## Protein abundance in engineered polyketide synthase strains of Streptomyces albus (rows 1–388 of 1942)

These samples come from several Streptomyces albus strains engineered to express a modular polyketide synthase (PKS). The PKS uses the rimocidin loading module (RimA, RimB) and is designed to produce diols, amino alcohols and hydroxy acids; some designs swap in acyltransferases that load methyl- or ethylmalonyl-CoA to give branched products. Proteins were extracted from whole harvested cells.

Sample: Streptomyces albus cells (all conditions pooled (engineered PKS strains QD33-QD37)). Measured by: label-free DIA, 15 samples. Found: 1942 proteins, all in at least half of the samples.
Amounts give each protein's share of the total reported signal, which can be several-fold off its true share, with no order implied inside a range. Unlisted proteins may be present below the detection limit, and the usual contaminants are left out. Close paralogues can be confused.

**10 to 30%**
RimB

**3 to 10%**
gene_name,protein
RimA,
SSHG_04225,Peptide transport system secreted peptide-binding protein

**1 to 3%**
gene,description
groL,60 kDa chaperonin
SSHG_00087,
tuf,Elongation factor Tu

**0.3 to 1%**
gene_name,description
atpA,ATP synthase subunit alpha
atpD,ATP synthase subunit beta
dnaK,Chaperone protein DnaK
eno,Enolase
fusA,Elongation factor G
pnp,Polyribonucleotide nucleotidyltransferase
rplB,50S ribosomal protein L2
rplE,50S ribosomal protein L5
rpoA,DNA-directed RNA polymerase subunit alpha
rpoB,DNA-directed RNA polymerase subunit beta
rpoC,DNA-directed RNA polymerase subunit beta'
rpsB,30S ribosomal protein S2
rpsE,30S ribosomal protein S5
SSHG_00092,Polyketide synthase
SSHG_00584,Uncharacterized protein
SSHG_00698,Isocitrate dehydrogenase
SSHG_01023,Glyceraldehyde-3-phosphate dehydrogenase
SSHG_01060,30S ribosomal protein S1
SSHG_01067,Branched chain amino acid binding protein
SSHG_01238,Dihydrolipoamide acetyltransferase component of pyruvate dehydrogenase complex
SSHG_01255,Glutamine synthetase
SSHG_01280,Glutamine synthetase
SSHG_01549,Tricorn protease homolog
SSHG_01629,Serine protease
SSHG_02453,ATP-dependent Clp protease
SSHG_02490,Nonribosomal peptide synthetase
SSHG_02689,Phosphate-binding protein PstS
SSHG_04400,Alpha-ketoglutarate decarboxylase
SSHG_05166,Lipoprotein

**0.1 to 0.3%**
gene,name
acsA,Acetyl-coenzyme A synthetase
ahcY,Adenosylhomocysteinase
arc,AAA ATPase forming ring-shaped complexes
aroC,Chorismate synthase
aspS,Aspartate--tRNA ligase
atpF,ATP synthase subunit b
atpG,ATP synthase gamma chain
atpH,ATP synthase subunit delta
clpB,Chaperone protein ClpB
clpP,ATP-dependent Clp protease proteolytic subunit
ffh,Signal recognition particle protein
frr,Ribosome-recycling factor
ftsH,ATP-dependent zinc metalloprotease FtsH
ftsZ,Cell division protein FtsZ
fusA,Elongation factor G
glyA,Serine hydroxymethyltransferase
glyQS,Glycine--tRNA ligase
groS,10 kDa chaperonin
guaB,Inosine-5'-monophosphate dehydrogenase
gyrA,DNA gyrase subunit A
ilvC,Ketol-acid reductoisomerase (NADP(+))
infB,Translation initiation factor IF-2
ligA,DNA ligase
mdh,Malate dehydrogenase
metK,S-adenosylmethionine synthase
pafA,Pup--protein ligase
pepA,Probable cytosol aminopeptidase
pfkA,ATP-dependent 6-phosphofructokinase
pgk,Phosphoglycerate kinase
pheT,Phenylalanine--tRNA ligase beta subunit
polA,DNA polymerase I
ppc,Phosphoenolpyruvate carboxylase
prcB,Proteasome subunit beta
recA,Protein RecA
rplA,50S ribosomal protein L1
rplC,50S ribosomal protein L3
rplD,50S ribosomal protein L4
rplF,50S ribosomal protein L6
rplI,50S ribosomal protein L9
rplJ,50S ribosomal protein L10
rplL,50S ribosomal protein L7/L12
rplN,50S ribosomal protein L14
rplP,50S ribosomal protein L16
rplQ,50S ribosomal protein L17
rplR,50S ribosomal protein L18
rplT,50S ribosomal protein L20
rplW,50S ribosomal protein L23
rpmA,50S ribosomal protein L27
rpsC,30S ribosomal protein S3
rpsD,30S ribosomal protein S4
rpsF,30S ribosomal protein S6
rpsG,30S ribosomal protein S7
rpsH,30S ribosomal protein S8
rpsJ,30S ribosomal protein S10
rpsL,30S ribosomal protein S12
rpsM,30S ribosomal protein S13
rpsO,30S ribosomal protein S15
rpsP,30S ribosomal protein S16
rpsQ,30S ribosomal protein S17
secA,Protein translocase subunit SecA
SSHG_00409,Uncharacterized protein
SSHG_00491,Mannose-1-phosphate guanyltransferase
SSHG_00550,Uncharacterized protein
SSHG_00613,Uncharacterized protein
SSHG_00748,
SSHG_00920,Secreted protein
SSHG_01014,Transketolase
SSHG_01036,Export associated protein
SSHG_01039,Glycerophosphoryl diester phosphodiesterase
SSHG_01046,SAM-dependent methyltransferase
SSHG_01074,Pyruvate kinase
SSHG_01085,Glutamate synthase(NADPH) large subunit
SSHG_01105,TIGR03085 family protein
SSHG_01237,Dihydrolipoyl dehydrogenase
SSHG_01307,Glutamine synthetase
SSHG_01410,Tellurium resistance protein
SSHG_01413,Pyruvate dehydrogenase E1 component
SSHG_01496,Uncharacterized protein
SSHG_01500,Aminotransferase
SSHG_01503,Uncharacterized protein
SSHG_01602,Rod shape-determining protein
SSHG_01623,Superoxide dismutase
SSHG_01631,Aminopeptidase N
SSHG_01707,Citrate synthase
SSHG_01751,Siderophore biosynthetic enzyme
SSHG_01808,Methyltransferase type 11
SSHG_01916,Acyl-CoA carboxylase
SSHG_01959,Sugar ABC transporter ATP-binding protein
SSHG_01960,Lipoprotein
SSHG_02294,NADH-quinone oxidoreductase
SSHG_02340,WXG100 family type VII secretion target
SSHG_02489,ATP-dependent valine adenylase
SSHG_02609,Sulfurtransferase
SSHG_02690,Phosphate transport system permease protein
SSHG_02781,Periplasmic binding protein
SSHG_02841,Secreted protein
SSHG_03032,Xaa-Pro aminopeptidase 1
SSHG_03176,Aspartokinase
SSHG_03205,Transcriptional regulator
SSHG_03228,Anti-sigma factor antagonist
SSHG_03360,Phosphate-specific transport system accessory protein PhoU
SSHG_03400,Uncharacterized protein
SSHG_03402,Amino acid adenylation protein
SSHG_03406,tRNA synthetase
SSHG_03413,Carboxylase
SSHG_03507,Tellurium resistance protein
SSHG_03525,Trehalose-phosphate synthase
SSHG_03715,DNA-binding protein
SSHG_03740,GntR-family transcriptional regulator
SSHG_03901,ABC-type xenobiotic transporter
SSHG_03951,Uncharacterized protein
SSHG_04085,Malate oxidoreductase
SSHG_04086,DNA-binding protein Hu
SSHG_04134,Secreted protease
SSHG_04201,Decarboxylase
SSHG_04228,Peptide ABC transporter ATP-binding protein
SSHG_04229,ABC transporter
SSHG_04300,Molybdopterin biosynthesis-like protein MoeZ
SSHG_04330,Catalase
SSHG_04386,Malate oxidoreductase
SSHG_04399,ATP/GTP-binding protein
SSHG_04420,Oxygenase subunit
SSHG_04474,3-hydroxyacyl-CoA dehydrogenase
SSHG_04486,Cellulose-binding protein
SSHG_04547,Enoyl-coA hydratase
SSHG_04575,Extracellular solute-binding protein
SSHG_04613,D-3-phosphoglycerate dehydrogenase
SSHG_04620,Delta-1-pyrroline-5-carboxylate dehydrogenase
SSHG_04698,Nitrogen regulatory protein P-II
SSHG_04699,Bifunctional uridylyltransferase/uridylyl-removing enzyme
SSHG_04783,Peptide transport system secreted peptide binding protein
SSHG_04807,Histidine kinase
SSHG_04843,Glutamate binding protein
SSHG_04844,Glutamate uptake system ATP-binding protein
SSHG_04900,Zinc protease
SSHG_04901,Protease
SSHG_05073,ABC-type Fe3+-hydroxamate transport system
SSHG_05144,Aconitate hydratase
SSHG_05145,ABC transporter solute-binding protein
SSHG_05149,Xylose binding protein
SSHG_05278,Uncharacterized protein
SSHG_05886,Fructose-specific permease
sucC,Succinate--CoA ligase
sucD,Succinate--CoA ligase
tal,Transaldolase
tig,Trigger factor
tsf,Elongation factor Ts
ureC,Urease subunit alpha

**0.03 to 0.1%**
symbol,name
adk,Adenylate kinase
alaS,Alanine--tRNA ligase
argS,Arginine--tRNA ligase
aroB,3-dehydroquinate synthase
C0Q91_24045,Acyl-CoA dehydrogenase
C0Q92_15870,Chromosome partitioning protein ParB
cmk,Cytidylate kinase
disA,DNA integrity scanning protein DisA
dnaJ,Chaperone protein DnaJ
dxs,1-deoxy-D-xylulose-5-phosphate synthase
folD,Bifunctional protein FolD
ftsY,Signal recognition particle receptor FtsY
gatA,Glutamyl-tRNA(Gln) amidotransferase subunit A
gatB,Aspartyl/glutamyl-tRNA(Asn/Gln) amidotransferase subunit B
glmU,Bifunctional protein GlmU
glpK,Glycerol kinase
gltX,Glutamate--tRNA ligase
gpmA,"2,3-bisphosphoglycerate-dependent phosphoglycerate mutase"
grpE,Protein GrpE
guaA,GMP synthase [glutamine-hydrolyzing]
gyrB,DNA gyrase subunit B
ilvD,Dihydroxy-acid dehydratase
ilvE,Branched-chain-amino-acid aminotransferase
infA,Translation initiation factor IF-1
leuS,Leucine--tRNA ligase
metG,Methionine--tRNA ligase
murG,UDP-N-acetylglucosamine--N-acetylmuramyl-(pentapeptide) pyrophosphoryl-undecaprenol N-acetylglucosamine transferase
nuoC,NADH-quinone oxidoreductase subunit C
nusA,Transcription termination/antitermination protein NusA
nusG,Transcription termination/antitermination protein NusG
pat,Putative phenylalanine aminotransferase
ppa,Inorganic pyrophosphatase
proS,Proline--tRNA ligase
purC,Phosphoribosylaminoimidazole-succinocarboxamide synthase
purH,Bifunctional purine biosynthesis protein PurH
rbfA,Ribosome-binding factor A
rnj,Ribonuclease J
rplK,50S ribosomal protein L11
rplM,50S ribosomal protein L13
rplO,50S ribosomal protein L15
rplV,50S ribosomal protein L22
rplX,50S ribosomal protein L24
rpsI,30S ribosomal protein S9
rpsS,30S ribosomal protein S19
serC,Phosphoserine aminotransferase
sigA,RNA polymerase sigma factor SigA
SSHG_00133,Substrate binding protein
SSHG_00346,Hydrolase
SSHG_00347,Oxidoreductase
SSHG_00487,Uncharacterized protein
SSHG_00593,DNA-binding protein
SSHG_00706,3-hydroxybutyryl-CoA dehydrogenase
SSHG_00728,Glutamine synthetase
SSHG_00763,Proteasome endopeptidase complex
SSHG_00791,Uncharacterized protein
SSHG_00828,Alcohol dehydrogenase
SSHG_00895,Partitioning or sporulation protein
SSHG_00930,ABC transporter ATP-binding protein
SSHG_00938,Enoyl-[acyl-carrier-protein] reductase
SSHG_00939,3-oxacyl-(ACP) reductase
SSHG_00949,Peptidase S8
SSHG_00964,Transcriptional regulator
SSHG_00996,Large secreted protein
SSHG_01001,ABC transporter ATP-binding subunit
SSHG_01004,Iron-regulated ABC-type transporter
SSHG_01019,Glucose-6-phosphate isomerase 2
SSHG_01031,Mycothiol-dependent maleylpyruvate isomerase
SSHG_01070,Branched-chain amino acid ABC transporter ATP-binding protein
SSHG_01071,Branched-chain amino acid ABC transporter ATP-binding protein
SSHG_01075,Nucleotidase
SSHG_01084,Glutamate synthase
SSHG_01106,2-dehydropantoate 2-reductase
SSHG_01136,Cell wall synthesis protein Wag31
SSHG_01174,Phospho-2-dehydro-3-deoxyheptonate aldolase
SSHG_01215,Cytochrome c oxidase subunit II
SSHG_01217,Kinase
SSHG_01227,Phage shock protein A
SSHG_01260,Dihydroxyacetone kinase
SSHG_01271,Cobaltochelatase
SSHG_01273,Methylmalonyl-CoA mutase subunit mutB
SSHG_01338,Secreted protein
SSHG_01431,3-oxoacyl-[acyl-carrier-protein] synthase 2
SSHG_01494,Uncharacterized protein
SSHG_01543,1-aminocyclopropane-1-carboxylate deaminase
SSHG_01548,Hit-family protein
SSHG_01558,Acyl-CoA synthetase
SSHG_01580,Uncharacterized protein
SSHG_01592,Uncharacterized protein
SSHG_01662,Uncharacterized protein
SSHG_01664,Oxidoreducatse
SSHG_01672,ABC transporter ATP-binding protein
SSHG_01698,Methylmalonic semialdehyde dehydrogenase
SSHG_01709,Beta-N-acetylglucosaminidase
SSHG_01750,
SSHG_01779,
SSHG_01809,Magnesium or manganese-dependent protein phosphatase
SSHG_01812,Integral membrane protein
SSHG_01824,Oxidoreductase
SSHG_01955,Thymidine phosphorylase
SSHG_01972,N-acetylneuraminic acid synthase
SSHG_01982,Uncharacterized protein
SSHG_01984,Dehydrogenase/reductase SDR family member 11
SSHG_02000,Succinate dehydrogenase flavoprotein subunit
SSHG_02072,Uncharacterized protein
SSHG_02128,Inositol-5-monophosphate dehydrogenase
SSHG_02164,Glyceraldehyde-3-phosphate dehydrogenase
SSHG_02228,Aminotransferase
SSHG_02239,UPF0234 protein SSHG_02239
SSHG_02257,2-oxoglutarate ferredoxin oxidoreductase
SSHG_02455,Uncharacterized protein
SSHG_02692,Phosphate import ATP-binding protein pstB
SSHG_02719,Alanine--tRNA ligase
SSHG_02721,Uncharacterized protein
SSHG_02742,Fructose-bisphosphate aldolase
SSHG_02758,YbjN domain-containing protein
SSHG_02834,Twin-arginine translocation pathway signal
SSHG_02860,Acyl-CoA dehydrogenase
SSHG_02875,Branched-chain alpha-keto acid dehydrogenase subunit E2
SSHG_02876,Branched-chain alpha keto acid dehydrogenase E1 beta subunit
SSHG_02907,PknB-group protein kinase
SSHG_02915,Peptidyl-prolyl cis-trans isomerase
SSHG_02936,Phosphogluconate dehydrogenase
SSHG_02937,Beta sliding clamp
SSHG_02944,
SSHG_02959,1L-myo-inositol-1-phosphate synthase
SSHG_02963,Uncharacterized protein
SSHG_02964,Aminoacyltransferase
SSHG_03029,Uncharacterized protein
SSHG_03036,Topoisomerase II
SSHG_03102,Uncharacterized protein
SSHG_03108,MerR-family transcriptional regulator
SSHG_03173,Uncharacterized protein
SSHG_03181,Peptide hydrolase
SSHG_03370,Uncharacterized protein
SSHG_03378,ABC transporter ATP-binding protein
SSHG_03403,Rhodanese-like domain-containing protein
SSHG_03404,Uncharacterized protein
SSHG_03410,Diaminobutyrate-2-oxoglutarate transaminase
SSHG_03459,Anti-sigma-factor antagonist
SSHG_03527,Threonine synthase
SSHG_03610,"NDP-4-keto-6-deoxy-L-hexose 2,3-reductase"
SSHG_03628,Threonine dehydratase
SSHG_03696,Antibiotic binding protein
SSHG_03741,Uncharacterized protein
SSHG_03778,Phenylacetic acid degradation protein paaN
SSHG_03895,Transcriptional activator protein
SSHG_03935,Oxidoreductase
SSHG_03948,Cystathionine beta-synthase
SSHG_04049,NAD-glutamate dehydrogenase
SSHG_04059,Secreted protein
SSHG_04198,Amidase
SSHG_04215,Peptidase S8 and S53 subtilisin kexin sedolisin
SSHG_04220,Magnesium or manganese-dependent protein phosphatase
SSHG_04224,GTP-binding elongation factor
SSHG_04226,"BldKC, ABC transport system integral membrane protein"
SSHG_04227,Peptide transport system integral membrane protein
SSHG_04264,Enoyl-CoA hydratase/isomerase
SSHG_04287,ATP-dependent RNA helicase
SSHG_04290,ATP-binding protein
SSHG_04321,Uncharacterized protein
SSHG_04327,UPF0182 protein SSHG_04327
SSHG_04366,Uncharacterized protein
SSHG_04370,Nucleotide-binding protein
SSHG_04379,Superoxide dismutase
SSHG_04385,Secreted protein
SSHG_04393,Uncharacterized protein
SSHG_04437,Aldehyde dehydrogenase
SSHG_04444,Threonine synthase
SSHG_04478,Uncharacterized protein
SSHG_04513,Thioredoxin
SSHG_04518,Pyruvate kinase
SSHG_04551,Uncharacterized protein
SSHG_04610,Acetolactate synthase I small subunit
SSHG_04648,Carboxyl transferase
SSHG_04665,Regulator
SSHG_04734,Aldehyde dehydrogenase
SSHG_04779,ABC transporter ATP-binding protein
SSHG_04806,Regulatory protein
SSHG_04915,FAD-dependent oxidoreductase
SSHG_04926,DUF3710 domain-containing protein
SSHG_04965,ABC transporter substrate-binding protein
SSHG_05150,ABC transporter ATP-binding protein
SSHG_05188,Alpha-amylase
SSHG_05213,Ferredoxin-nitrite reductase
SSHG_05247,Dihydrolipoyl dehydrogenase
SSHG_05316,Oxidoreductase
SSHG_05329,"2,3-dihydro-2,3-dihydroxybenzoate dehydrogenase"
SSHG_05338,Uncharacterized protein
SSHG_05339,
SSHG_05353,dTDP-6-deoxy-L-hexose 3-O-methyltransferase
SSHG_05366,Cytochrome P450 hydroxylase
SSHG_05520,Oxidoreductase
SSHG_05693,Predicted protein
SSHG_05832,Electron transfer flavoprotein
tam,Trans-aconitate 2-methyltransferase
thrS,Threonine--tRNA ligase
topA,DNA topoisomerase 1
trpC,Indole-3-glycerol phosphate synthase
trpD,Anthranilate phosphoribosyltransferase
ureG,Urease accessory protein UreG
uvrA,UvrABC system protein A
uvrB,UvrABC system protein B
valS,Valine--tRNA ligase
xylB,Xylulose kinase
zwf,Glucose-6-phosphate 1-dehydrogenase

The heterologous rimocidin PKS proteins RimB and RimA are the most abundant proteins in these cells, well above GroEL and elongation factor Tu. This reflects strong expression from the engineered construct. The rest of the top ranks are typical of growing Streptomyces: chaperones, RNA polymerase, ribosomal proteins, central metabolic enzymes and a secreted peptide-binding protein.